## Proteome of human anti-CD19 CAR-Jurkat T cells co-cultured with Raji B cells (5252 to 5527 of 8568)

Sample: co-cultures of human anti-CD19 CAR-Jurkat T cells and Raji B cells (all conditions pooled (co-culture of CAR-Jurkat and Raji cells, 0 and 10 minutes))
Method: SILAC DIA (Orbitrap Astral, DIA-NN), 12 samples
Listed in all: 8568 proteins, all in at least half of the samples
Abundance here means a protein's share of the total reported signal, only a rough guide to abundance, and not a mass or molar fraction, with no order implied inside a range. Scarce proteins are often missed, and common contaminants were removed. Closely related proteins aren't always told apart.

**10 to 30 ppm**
AACS
AASS
ABCB8
ACYP2
AGAP3
AHCYL2
AICDA
AIRIM
ALKBH2
ANAPC10
ANKMY2
ANLN
APC2
ARRB1
ATF6
ATG2A
ATN1
ATP13A2
ATP2C1
ATP9B
AURKA
AVEN
BCL2
BCL9
BLOC1S3
BLTP3A
BRF1
C15orf40
CCDC50
CD151
CD247
CD46
CD63
CDC25C
CDH23
CEBPE
CENPM
CENPS
CEP350
CFAP418
CFAP58
CHCHD10
CKAP2
CLTCL1
COA1
CORO1B
CRAT
CREG1
CRELD2
CSNK1G1
CSNK1G3
CTU2
CYB5A
DCAF8
DCUN1D1
DDX19B
DENND10
DENND2C
DESI2
DFFB
DMAC2
DMXL1
DNAJC1
DPAGT1
EBF1
EDRF1
EHBP1L1
EMC3
ENDOG
ERLEC1
ERO1B
FAM118B
FAM171A2
FAM20B
FAM241A
FAM98C
FBXL12
FCRL3
FCSK
FIRRM
FLOT1
FOXM1
FTL
FYN
GALK2
GCA
GFER
GLTP
GNA15
GNG7
GPAA1
GPATCH2
GPX1
GSE1
GSN
HLA-E
HMCES
HSPA2
IFIH1
IPMK
KDM6B
KIF21A
LAMTOR2
LENG1
LIPE
LMF2
LRR1
LUZP1
MAP2K4
MAP3K2
MCRS1
MECP2
MGME1
MICU2
MID1IP1
MIEF1
MKLN1
MLLT1
MMAA
MPLKIP
MRPL42
MSL1
MTERF3
MTF2
MTRES1
MUS81
NAA20
NANP
NCBP2AS2
NCKIPSD
NDC80
NFATC2IP
NFKBIA
NGLY1
NOMO3/NOMO2
NSMCE1
NSMCE4A
NT5C3B
NUGGC
OGDHL
OIP5
OSBPL1A
OXR1
PALLD
PARP4
PARP9
PARVB
PBXIP1
PCCA
PDCD2
PGGHG
PGM2L1
PHRF1
PIGK
PISD
PKN2
PLGRKT
PLSCR3
PMF1
PNPLA2
POC1A
POLR3B
POMGNT2
POU2AF1
PPM1B
PRKAR1B
PRKCH
PRKCQ
PRPF18
PSD4
PSMA8
PSMC3IP
PTCD2
PTDSS2
QSER1
RAB44
RAD17
RAMAC
RARS2
RBM38
RCCD1
REPIN1
RETSAT
RIPK1
RMI2
RMND5A
RNF14
RPP21
RTTN
RUBCN
SAMD9
SAP30
SCAMP1
SCD5
SCRN3
SELENOO
SELENOT
SENP5
SEPTIN4
SGPP1
SH3TC1
SINHCAF
SLAMF6
SLC4A10
SLC7A11
SLC7A6
SMAD3
SMARCAL1
SMC5
SMG5
SMG6
SNX15
SPC24
SPECC1L
SPG21
SPRED1
SPTY2D1
SRR
SRSF8
SRXN1
SSNA1
STK11IP
STK17B
STX16
TADA2B
TAF5L
TAL1
TAX1BP3
TBC1D10A
TBC1D10C
TBC1D17
TBPL1
TCTN3
TGFBR1
THTPA
TIMM8B
TMEM230
TMLHE
TPRG1L
TRAFD1
TRAPPC6B
TRAPPC8
TRIM32
TRIM4
TRMT61B
TSPYL5
TTC9
UBE2D1
UBXN6
UBXN8
ULK3
UPF3A
USP13
VHL
VPS52
WARS2
WASHC2C
WBP4
WDFY1
WDR54
XNDC1N
YDJC
YIF1B
YOD1
YTHDF3
ZBTB10
ZC3H7A
ZC3H7B
ZFAND2B
ZFP36L2
ZKSCAN8
ZNF280C
ZNF512B
ZNHIT2
ZRANB3
ZWILCH